Title: Arabidopsis thaliana HXXXD-type acyl-transferase family protein (At3g50300)

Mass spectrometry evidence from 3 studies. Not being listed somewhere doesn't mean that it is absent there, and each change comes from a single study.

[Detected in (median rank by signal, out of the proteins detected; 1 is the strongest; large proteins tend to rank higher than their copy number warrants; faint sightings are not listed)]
root — #2800 of 6200 (2 studies)

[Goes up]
nitrogen starvation vs control with nitrogen [Arabidopsis thaliana Col-0 plants]: 6.6-fold (n=4)
nitrogen starvation vs control with nitrogen, in atg5 knockout [Arabidopsis thaliana plants]: 4.2-fold (n=4)
nitrogen starvation vs control with nitrogen, in atg7 knockout [Arabidopsis thaliana plants]: 4.4-fold (n=4)
nitrogen starvation vs control with nitrogen, in atg8 nine-gene mutant [Arabidopsis thaliana plants]: 2.6-fold (n=4)